**LACS4 Long chain acyl-CoA synthetase 4, Arabidopsis thaliana**

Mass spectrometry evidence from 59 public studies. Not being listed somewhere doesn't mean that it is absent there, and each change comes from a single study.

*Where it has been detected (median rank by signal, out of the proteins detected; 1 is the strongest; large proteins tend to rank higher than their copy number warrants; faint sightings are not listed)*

leaf epidermis  no. 170 of 3700 (1 study)
leaf epidermis (Arabidopsis thaliana with Fusarium graminearum)  no. 210 of 3600 (1 study)
dry seed  no. 310 of 2800 (1 study)
shoot  no. 410 of 4400 (5 studies, 220 to 1200)
root  no. 540 of 5700 (6 studies, 120 to 690)
cell suspension culture  no. 560 of 4800 (1 study)
whole plant  no. 670 of 4600 (5 studies, 540 to 3000)
leaf trichomes  no. 330 of 940 (1 study)
seedling  no. 760 of 4000 (15 studies, middle half 620 to 880)
cultured cells  no. 760 of 3500 (3 studies, 630 to 1400)
seed  no. 900 of 4400 (2 studies, 540 to 1300)
leaf  no. 780 of 2800 (11 studies, middle half 740 to 1200)
mature pollen  no. 1000 of 3700 (1 study)
seedling (Arabidopsis thaliana with Actinacidiphila cocklensis)  no. 860 of 2400 (1 study)
seedling (Arabidopsis thaliana with Actinacidiphila bryophytorum)  no. 890 of 2400 (1 study)
rosette  no. 1100 of 3100 (4 studies, 820 to 1200)

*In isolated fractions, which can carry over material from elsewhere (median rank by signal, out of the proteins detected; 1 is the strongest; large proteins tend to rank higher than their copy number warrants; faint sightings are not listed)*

leaf, Golgi apparatus  no. 96 of 730 (1 study)
chloroplasts  no. 370 of 3700 (1 study)
seed, polysomes  no. 630 of 6400 (1 study)
root, plasma membrane  no. 690 of 4800 (1 study)
cell suspension culture, soluble fraction  no. 840 of 6000 (1 study)
cultured cells, clathrin-coated vesicles  no. 780 of 3400 (1 study)
seed, monosomes  no. 1300 of 6300 (1 study)

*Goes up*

YFP-AFP2 overexpression vs Col-0 wild type [dry seeds of Arabidopsis thaliana]: 1.7x (n=3)
iron deficiency vs control [rosette leaves of hydroponically grown Arabidopsis thaliana Col-0 plants]: 1.7x (n=4)
simultaneous copper and iron deficiency vs control [rosette leaves of hydroponically grown Arabidopsis thaliana Col-0 plants]: 1.8x (n=4)
pNHP1 line vs wild type [leaves of 28-day-old Arabidopsis thaliana plants]: 1.7x (n=3)
pNHP2 line vs wild type [leaves of 28-day-old Arabidopsis thaliana plants]: 1.6x (n=3)
150 mM NaCl for 2 days vs untreated, in Col-0 [seedlings of Arabidopsis thaliana Col-0]: 1.6x (n=3)

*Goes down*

imbibed (48 h) vs after-ripened seeds, monosomal fraction [seeds of Arabidopsis thaliana accession Cvi-0]: 2.1x (n=3)

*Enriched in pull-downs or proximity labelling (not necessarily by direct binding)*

SWP73B-YFP pull-down vs YFP-only control [anti-GFP pull-downs from three-week-old Arabidopsis thaliana plants]: 4.7x (n=6)
SWP73A-YFP pull-down vs YFP-only control [anti-GFP pull-downs from three-week-old Arabidopsis thaliana plants]: 5.2x (n=6)
SWI3D-YFP pull-down vs YFP-only control [anti-GFP pull-downs from three-week-old Arabidopsis thaliana plants]: 6.2x (n=3)

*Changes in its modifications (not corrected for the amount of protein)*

K260 ubiquitination (K-ε-GG) (Q9T0A0): dexamethasone (10 µM, 6 h, VND7 induction) vs mock, in VND7-VP16-GR line [10-day-old Arabidopsis thaliana seedlings]: 1.9x lower (n=4)